# Cer 18:1;O2/16:0

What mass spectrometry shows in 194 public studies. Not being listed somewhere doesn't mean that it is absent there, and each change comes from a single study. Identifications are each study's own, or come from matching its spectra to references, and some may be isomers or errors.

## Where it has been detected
- blood plasma (Homo sapiens)  29 studies
- liver (Mus musculus)  17 studies
- blood plasma (Mus musculus)  12 studies
- feces (Homo sapiens)  9 studies
- blood serum (Homo sapiens)  7 studies
- blood serum (Mus musculus)  7 studies
- heart (Mus musculus)  4 studies
- feces (Mus musculus)  4 studies
- retina (Mus musculus)  4 studies
- lung (Mus musculus)  4 studies
- cecal contents (Mus musculus)  4 studies
- A549 cells (Homo sapiens)  3 studies
- brain (Mus musculus)  3 studies
- skeletal muscle (Mus musculus)  3 studies
- blood plasma (Rattus norvegicus)  3 studies
- feces (microbial community with Homo sapiens)  3 studies
- HEK293 cells (Homo sapiens)  2 studies
- Huh7 cells (Homo sapiens)  2 studies
- Huh-7 Lok cells (Homo sapiens)  2 studies
- Th17 cells (Homo sapiens)  2 studies
- blood (Homo sapiens)  2 studies
- left ventricle (Homo sapiens)  2 studies
- iPSC-derived microglia (Homo sapiens)  2 studies
- brown adipose tissue (Mus musculus)  2 studies
- ear skin (Mus musculus)  2 studies
- white adipose tissue (Mus musculus)  2 studies
- cecum (Mus musculus)  2 studies
- bone marrow-derived macrophages (Mus musculus)  2 studies
- cerebral cortex (Mus musculus)  2 studies
- hippocampus (Mus musculus)  2 studies
- liver tumor (Mus musculus)  2 studies
- right ventricle (Ovis aries)  2 studies
- right ventricle (Rattus norvegicus)  2 studies
- liver (Rattus norvegicus)  2 studies
- eggs (Aedes albopictus)  1 study
- blood serum (Bos taurus)  1 study
- skeletal muscle (Bos taurus)  1 study
- blood plasma (Canis lupus familiaris)  1 study
- MDCK cells (Canis lupus familiaris)  1 study
- 17CM98 cells (Canis lupus familiaris)  1 study
- Abram cells (Canis lupus familiaris)  1 study
- Angus cells (Canis lupus familiaris)  1 study
- Bliley cells (Canis lupus familiaris)  1 study
- C2 cells (Canis lupus familiaris)  1 study
- CML10C2 cells (Canis lupus familiaris)  1 study
- CML6M cells (Canis lupus familiaris)  1 study
- CMT12 cells (Canis lupus familiaris)  1 study
- CMT27 cells (Canis lupus familiaris)  1 study
- CTAC cells (Canis lupus familiaris)  1 study
- Cindy-HSA cells (Canis lupus familiaris)  1 study
- D17 cells (Canis lupus familiaris)  1 study
- DH82 cells (Canis lupus familiaris)  1 study
- Den-HSA cells (Canis lupus familiaris)  1 study
- Gracie cells (Canis lupus familiaris)  1 study
- HMPOS cells (Canis lupus familiaris)  1 study
- Jones cells (Canis lupus familiaris)  1 study
- Kinsey cells (Canis lupus familiaris)  1 study
- McKinley cells (Canis lupus familiaris)  1 study
- Moresco cells (Canis lupus familiaris)  1 study
- Nike cells (Canis lupus familiaris)  1 study
- OS24 cells (Canis lupus familiaris)  1 study
- OSA8 cells (Canis lupus familiaris)  1 study
- PARKS cells (Canis lupus familiaris)  1 study
- SB cells (Canis lupus familiaris)  1 study
- STSA-1 cells (Canis lupus familiaris)  1 study
- Tyler1 cells (Canis lupus familiaris)  1 study
- Tyler2 cells (Canis lupus familiaris)  1 study
- Yamane cells (Canis lupus familiaris)  1 study
- skeletal muscle (Danio rerio)  1 study
- head (Drosophila melanogaster)  1 study
- whole body (Haemonchus contortus)  1 study
- dried blood spots (Homo sapiens)  1 study
- pancreatic cyst fluid (Homo sapiens)  1 study
- lung fibroblasts (Homo sapiens)  1 study
- skeletal muscle (Homo sapiens)  1 study
- liver (Homo sapiens)  1 study
- dedifferentiated liposarcoma cells (Homo sapiens)  1 study
- dermal fibroblasts (Homo sapiens)  1 study
- CD4+ T cells (Homo sapiens)  1 study
- breast milk (Homo sapiens)  1 study
- cerebrospinal fluid (Homo sapiens)  1 study
- melanoma xenograft tumor (Homo sapiens with Mus musculus)  1 study
- MDA-MB-231 cells (Homo sapiens)  1 study
- esophagus (Homo sapiens)  1 study
- Jurkat cells (Homo sapiens)  1 study
- activated T cell blasts (Homo sapiens)  1 study
- bone (Homo sapiens)  1 study
- brain organoids (Homo sapiens)  1 study
- thyroid (Homo sapiens)  1 study
- fallopian tube epithelial cells (Homo sapiens)  1 study
- ovarian cancer cells (Homo sapiens)  1 study
- A375 cells (Homo sapiens)  1 study
- A549 cells (Homo sapiens with Rickettsia parkeri)  1 study
- hippocampus (Homo sapiens)  1 study
- umbilical cord blood plasma (Homo sapiens)  1 study
- HCT116 spheroids (Homo sapiens)  1 study
- HT-29 spheroids (Homo sapiens)  1 study
- red blood cells (Homo sapiens)  1 study
- U2OS cells (Homo sapiens)  1 study
- MCF-7 cells (Homo sapiens)  1 study
- T-47D cells (Homo sapiens)  1 study
- T3M4 cells (Homo sapiens)  1 study
- MIA PaCa-2 cells (Homo sapiens)  1 study
- Hep3B cells (Homo sapiens)  1 study
- RCC4 cells (Homo sapiens)  1 study
- HT-1080 cells (Homo sapiens)  1 study
- glioblastoma stem cells (Homo sapiens)  1 study
- microglia (Homo sapiens)  1 study
- leaf (Lactuca sativa)  1 study
- brain (Mesocricetus auratus)  1 study
- C2C12 cells (Mus musculus)  1 study
- adrenal gland (Mus musculus)  1 study
- eye (Mus musculus)  1 study
- kidney (Mus musculus)  1 study
- small intestine (Mus musculus)  1 study
- testis (Mus musculus)  1 study
- bone marrow (Mus musculus)  1 study
- dorsal root ganglion (Mus musculus)  1 study
- sciatic nerve (Mus musculus)  1 study
- spinal cord (Mus musculus)  1 study
- cecal contents (Mus musculus with Clostridioides difficile)  1 study
- cecum (Mus musculus with Bacteroides thetaiotaomicron)  1 study
- RAW264.7 cells (Mus musculus)  1 study
- basal ganglia (Mus musculus)  1 study
- cerebellum (Mus musculus)  1 study
- hypothalamus (Mus musculus)  1 study
- medulla (Mus musculus)  1 study
- midbrain (Mus musculus)  1 study
- olfactory bulb (Mus musculus)  1 study
- pons (Mus musculus)  1 study
- thalamus (Mus musculus)  1 study
- blood plasma (Mus musculus with Plasmodium chabaudi)  1 study
- cortical neurons (Mus musculus)  1 study
- cecum (Mus musculus with Escherichia coli)  1 study
- spleen B cells (Mus musculus)  1 study
- macrophages (Mus musculus)  1 study
- lung airways (Mus musculus)  1 study
- blood serum (Mus musculus with Toxoplasma gondii)  1 study
- cultured kidney cells (Mus musculus)  1 study
- colon contents (Mus musculus)  1 study
- lung (Mus musculus with Mycobacterium tuberculosis)  1 study
- adipose tissue (Mus musculus)  1 study
- colon mucosa (Mus musculus)  1 study
- inguinal adipose tissue (Mus musculus)  1 study
- perigonadal adipose tissue (Mus musculus)  1 study
- choroid/RPE (Mus musculus)  1 study
- paw skin (Mus musculus)  1 study
- proximal small intestine contents (Mus musculus)  1 study
- mid small intestine contents (Mus musculus)  1 study
- distal small intestine contents (Mus musculus)  1 study
- bone marrow myeloid cells (Mus musculus)  1 study
- heart ventricle (Mus musculus)  1 study
- bronchoalveolar lavage fluid (Mus musculus)  1 study
- mPDAC1 cells (Mus musculus)  1 study
- pancreatic tumor cancer cells (Mus musculus)  1 study
- pancreatic cancer cells (Mus musculus)  1 study
- gastrocnemius muscle (Mus musculus)  1 study
- CD4+ T cells (Mus musculus)  1 study
- portal vein plasma (Mus musculus)  1 study
- microglia (Mus musculus)  1 study
- cortex (Mus musculus)  1 study
- leaf (Ocimum basilicum)  1 study
- blood serum (Rattus norvegicus)  1 study
- hippocampus (Rattus norvegicus)  1 study
- cortex (Rattus norvegicus)  1 study
- hypothalamus (Rattus norvegicus)  1 study
- gastrocnemius muscle (Rattus norvegicus)  1 study
- skeletal muscle (vastus lateralis) (Rattus norvegicus)  1 study
- heart (Rattus norvegicus)  1 study
- kidney (Rattus norvegicus)  1 study
- adrenal gland (Rattus norvegicus)  1 study
- colon (Rattus norvegicus)  1 study
- spleen (Rattus norvegicus)  1 study
- ovary (Rattus norvegicus)  1 study
- lung (Rattus norvegicus)  1 study
- small intestine (Rattus norvegicus)  1 study
- brown adipose tissue (Rattus norvegicus)  1 study
- white adipose tissue (Rattus norvegicus)  1 study
- vena cava (Rattus norvegicus)  1 study
- cultured cells (Trypanosoma brucei brucei)  1 study
- optic chiasm (Xenopus laevis)  1 study
- optic tectum (Xenopus laevis)  1 study

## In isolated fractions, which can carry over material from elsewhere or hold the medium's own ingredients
- corpus luteum, lipid droplets (Bos taurus)  1 study
- adipocytes, culture medium (Homo sapiens)  1 study
- adipocyte and ovarian cancer co-culture, culture medium (Homo sapiens)  1 study
- skeletal muscle, mitochondria (Homo sapiens)  1 study
- SH-SY5Y cells, endolysosomes (Homo sapiens)  1 study
- U2OS cells, mitochondria (Homo sapiens)  1 study
- U2OS cells, SMA-solubilized mitochondrial membranes (Homo sapiens)  1 study
- spinal cord, myelin (Mus musculus)  1 study
- RAW264.7 cells, dense microsomes (Mus musculus)  1 study
- RAW264.7 cells, mitochondria (Mus musculus)  1 study
- RAW264.7 cells, nucleus (Mus musculus)  1 study
- RAW264.7 cells, plasma membrane (Mus musculus)  1 study
- endothelial cells, extracellular vesicles (Mus musculus)  1 study
- heart, mitochondria (Mus musculus)  1 study
- kidney cortex, mitochondria (Rattus norvegicus)  1 study

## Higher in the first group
- bacterial sphingomyelinase (3 h) vs untreated — human T cell blasts activated in vitro from peripheral blood mononuclear cells with IL-2 and PHA — 1.8-fold (n=5)
- pansteatitis vs healthy, in males — adipose tissue of wild-caught male Mozambique tilapia from Loskop Dam — 7.5-fold (n=9)
- high-fat diet with placebo vs chow diet — plasma of C57BL/6J mice from Jackson Laboratory — 3.4-fold (n=3)
- high-fat diet with placebo vs chow diet — plasma of 129S6/SvEvTac mice from Taconic Farms — 4-fold (n=4)
- db/db diabetic vs db/m control, both at daytime (ZT5) — EDTA blood plasma of 10-month-old male db/db mice vs EDTA blood plasma of 10-month-old male db/m mice — 4.3-fold (n=4)
- db/db diabetic vs db/m control, both at night (ZT17) — EDTA blood plasma of 10-month-old male db/db mice vs EDTA blood plasma of 10-month-old male db/m mice — 3-fold (n=3)
- recurrent angina vs angina-free at 9 months after PCI — blood plasma of patients with stable angina after percutaneous coronary intervention — 1.7-fold (n=210)
- long-chain triglyceride ketogenic diet vs control diet — plasma of mice bearing WM47 human melanoma xenografts — 1.5-fold (n=7)
- moderate/severe vs mild disease activity at week 0 — blood plasma of children with ulcerative colitis — 1.5-fold (n=10)
- melioidosis vs Staphylococcus aureus infection — blood plasma of adult patients hospitalized with suspected infection and control participants — 1.8-fold (n=16)
- lauric acid-rich diet vs normal chow, both with vehicle — plasma of female mice with experimental autoimmune encephalomyelitis — 2.6-fold (n=9)
- streptozotocin-induced diabetes (16 weeks) vs non-diabetic vehicle — blood plasma of adult male FVB/NJ mice — 2.2-fold (n=6)
- high-fat diet vs chow diet, both with plain water — serum of adult male C57BL/6 mice — 3-fold (n=11)
- sepsis-induced indirect (extrapulmonary) ARDS vs healthy controls — serum of adult people — 1.9-fold (n=30)
- STZ plus high-fat diet (STAM) vs control at 7 weeks of age — serum of male C57BL/6 STAM-model mice at 7 weeks of age — 3.6-fold (n=5)
- TLR2 ligand (48 h) vs untreated — bone marrow-derived macrophages from male C57BL/6J mice — 1.7-fold (n=4)
- TLR3 ligand (48 h) vs untreated — bone marrow-derived macrophages from male C57BL/6J mice — 2.2-fold (n=4)
- TLR4 ligand (48 h) vs untreated — bone marrow-derived macrophages from male C57BL/6J mice — 5.4-fold (n=4)
- TLR7 ligand (48 h) vs untreated — bone marrow-derived macrophages from male C57BL/6J mice — 2.5-fold (n=4); this study has 5 more such comparisons
- TLR2 ligand (24 h) vs untreated — bone marrow-derived macrophages differentiated in culture from C57BL/6J mice — 2.4-fold (n=4)
- TLR3 ligand (24 h) vs untreated — bone marrow-derived macrophages differentiated in culture from C57BL/6J mice — 3.7-fold (n=4)
- TLR4 ligand (24 h) vs untreated — bone marrow-derived macrophages differentiated in culture from C57BL/6J mice — 3.6-fold (n=4)
- TLR7 ligand (24 h) vs untreated — bone marrow-derived macrophages differentiated in culture from C57BL/6J mice — 3.5-fold (n=4); this study has 6 more such comparisons
- TLR2 ligand (48 h) vs untreated, wild type — bone marrow-derived macrophages from C57BL/6J mice — 2.6-fold (n=4)
- TLR3 ligand (48 h) vs untreated, wild type — bone marrow-derived macrophages from C57BL/6J mice — 2.7-fold (n=3)
- TLR4 ligand (48 h) vs untreated, wild type — bone marrow-derived macrophages from C57BL/6J mice — 3.4-fold (n=4)
- TLR2 ligand (48 h) vs untreated, TRIF knockout — bone marrow-derived macrophages from C57BL/6J mice — 2-fold (n=4); this study has 2 more such comparisons
- TLR2 ligand (48 h) vs untreated — bone marrow-derived macrophages from C57BL/6J mice — 1.7-fold (n=4)
- TLR3 ligand (48 h) vs untreated — bone marrow-derived macrophages from C57BL/6J mice — 2-fold (n=4)
- TLR4 ligand (48 h) vs untreated — bone marrow-derived macrophages from C57BL/6J mice — 2-fold (n=4)
- TLR7 ligand (48 h) vs untreated — bone marrow-derived macrophages from C57BL/6J mice — 2.8-fold (n=4); this study has 2 more such comparisons
- interferon-beta vs untreated — bone marrow-derived macrophages from C57BL/6J mice, wild-type — 1.6-fold (n=4)
- interferon-gamma vs untreated — bone marrow-derived macrophages from C57BL/6J mice, wild-type — 2.2-fold (n=4)
- TLR3 ligand vs untreated — bone marrow-derived macrophages from C57BL/6J mice, wild-type — 2.7-fold (n=4)
- TLR4 ligand vs untreated — bone marrow-derived macrophages from C57BL/6J mice, wild-type — 4.4-fold (n=4); this study has 4 more such comparisons
- 129S6 vs C57BL/6J — cecal contents of male 129S6 mice fed a high-fat diet vs cecal contents of male C57BL/6J mice fed a high-fat diet — 1.6-fold (n=6)
- atorvastatin (72 h) vs untreated — patient-derived dedifferentiated liposarcoma cell lines — 1.5-fold (n=18)
- Spade vs wild type at 10 weeks — ear skin of mice at 10 weeks of age — 6.6-fold (n=3)
- esophageal adenocarcinoma vs healthy normal esophagus — esophageal biopsy tissue from patients — 2.9-fold (n=10)
- Crohn's disease vs non-IBD controls — human stool samples — 3.3-fold (n=56)
- cerulenin (IC50, 48 h) vs control — human HCT 116 colorectal cancer spheroids — 3.2-fold (n=5)
- R92W-TnT mutant vs control — hearts of mice — 1.8-fold (n=8)
- border region 3 days after ischemia/reperfusion vs sham control — left ventricle heart tissue of mice — 1.9-fold (n=6)
- dilated cardiomyopathy vs non-transgenic, both on standard chow — ventricles of 26-week-old female mice — 1.6-fold (n=8)
- alkylglycerol diet vs standard chow, in non-transgenic mice — ventricles of 26-week-old female mice — 1.5-fold (n=11)
- dilated cardiomyopathy vs non-transgenic, both on standard chow — ventricles of 26-week-old male mice — 2-fold (n=7)
- alkylglycerol diet vs standard chow, in non-transgenic mice — ventricles of 26-week-old male mice — 1.7-fold (n=7)
- Fads2 knockout vs wild type — liver of 8-10 week old male C57BL/6J mice — 1.5-fold (n=3)
- trans-fat diet vs control diet, 24 weeks — liver of male C57BL/6 mice at 24 weeks of diet — 1.6-fold (n=6)
- chronic 10% CCl4 vs olive oil control — liver of adult male mice — 1.5-fold (n=6)
- high fat diet vs low fat diet, both with vehicle — liver of adult male C57BL/6J mice — 1.7-fold (n=12)
- TgLC (tamoxifen-induced LIF) vs TgL control, both fasted — liver of TgL and TgLC transgenic mice injected with tamoxifen — 1.5-fold (n=8)
- TgLC (tamoxifen-induced LIF) vs TgL control, both fed — liver of TgL and TgLC transgenic mice injected with tamoxifen — 1.9-fold (n=8)
- tumor vs adjacent liver, high fat diet with diethylnitrosamine — hepatocellular carcinoma tumor tissue of adult male C57BL/6N mice vs liver of adult male C57BL/6N mice — 3.4-fold (n=4)
- SART1 knockout liver tumors vs wild type liver, at 18 months — liver tumors of male Alb-Cre mice aged 18 months vs livers of male Alb-Cre mice aged 18 months — 2.4-fold (n=3)
- APP knock-in vs no APP knock-in, wild-type Gpr34, 8 months old — FACS-sorted microglia from brains of mice — 1.5-fold (n=10)
- APP knock-in vs no APP knock-in, wild-type Gpr34, 16 months old — FACS-sorted microglia from brains of mice — 1.9-fold (n=6)
- lipid-depleted vs lipid-replete serum, in RPMI — KrasG12D; Trp53-null mouse pancreatic ductal adenocarcinoma cells (mPDAC1) cultured in RPMI-1640 — 4.5-fold (n=3)
- KLA (24 h) vs vehicle — RAW 264.7 mouse macrophage cells — 2-fold (n=3)
- monocrotaline with vehicle vs control — right ventricular free wall of adult male rats — 1.9-fold (n=10)
- SCAP knockout vs wild type, anti-CD40 24 h — splenic B cells isolated from mice — 1.9-fold (n=4)
- dimerizer (8 h) vs untreated — human U2OS osteosarcoma cells expressing Dmr-PERK — 1.7-fold (n=3)

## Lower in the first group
- vemurafenib-resistant vs parental — human A375 melanoma cells — 1.9-fold (n=4)
- 2 µM fumonisin B1 vs vehicle (0.1% DMSO) — human A549 lung cancer cells grown in 20% FBS with 13C-serine — 4.1-fold (n=3)
- 2 µM fumonisin B1 vs vehicle — human A549 lung cancer cells — 1.7-fold (n=3)
- 5 µM fumonisin B1 vs vehicle — human A549 lung cancer cells — 3.5-fold (n=3)
- 10 µM fumonisin B1 vs vehicle — human A549 lung cancer cells — 70-fold (n=3)
- myriocin vs no myriocin, both on trans unsaturated fat high-fat diet — blood plasma of Ldlr-/- mice fed a high-fat diet — 2.1-fold (n=10)
- LPS plus IFNγ vs untreated — bone marrow-derived macrophages from mice — 4-fold (n=4)
- Th17 conditions vs no added cytokines, wild type — in vitro differentiated CD4+ T cells from wild-type C57BL/6 mice — 1.8-fold (n=3)
- GOLPH3 overexpression vs untreated — human dermal fibroblasts — 1.7-fold (n=3)
- vegan diet vs omnivore diet — stool of healthy adult volunteers — 2.3-fold (n=8)
- age 2 months vs birth — feces of infants and young children — 2.7-fold (n=40)
- grain-based chow vs low-fiber purified diet, both with anti-PD-1 — feces of female C57BL/6J mice bearing subcutaneous tumors — 3.9-fold (n=6)
- Altered Schaedler flora colonization vs germ-free — feces of adult male C57BL/6 mice — 2-fold (n=6)
- CMPD1 (25 µM, 14 days) persister cells vs untreated parent cells — human RKI1 patient-derived glioblastoma stem cells — 11-fold (n=3)
- BSA-elaidate-d17 vs BSA-oleate-d9 — human Huh7 cells — 3.8-fold (n=3)
- SC144 vs vehicle, both in monocrotaline rats — right ventricular free wall of adult male rats — 1.6-fold (n=10)
- pancreatic cancer with weight loss vs control — skeletal muscle biopsies from adult patients — 1.5-fold (n=10)

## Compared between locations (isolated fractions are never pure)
- brown vs white adipose tissue — Mus musculus — 2.4-fold higher (n=5)